## LOC556989 (Uncharacterized protein) in Danio rerio

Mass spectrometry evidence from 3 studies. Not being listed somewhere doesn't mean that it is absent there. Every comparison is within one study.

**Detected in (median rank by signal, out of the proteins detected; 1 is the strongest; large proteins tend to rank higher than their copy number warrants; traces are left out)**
larval trunk [#1300 of 5700 (1 study)]
liver [#2600 of 5200 (1 study)]
larva [#3800 of 6000 (1 study)]